**Chlamydomonas reinhardtii P04352 (Calmodulin)**

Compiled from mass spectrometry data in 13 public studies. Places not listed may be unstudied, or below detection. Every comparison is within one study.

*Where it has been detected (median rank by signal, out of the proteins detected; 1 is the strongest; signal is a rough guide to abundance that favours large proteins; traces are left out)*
• cultured cells [no. 620 of 2600 (9 studies, middle half 220 to 880)]

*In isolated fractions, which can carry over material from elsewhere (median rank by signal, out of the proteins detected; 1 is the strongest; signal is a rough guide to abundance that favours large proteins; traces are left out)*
• flagella, membrane and matrix [no. 37 of 560 (1 study)]
• cultured cells, cilia [no. 89 of 820 (1 study)]
• cilia [no. 240 of 1100 (1 study)]
• cultured cells, thylakoids [no. 510 of 2200 (1 study)]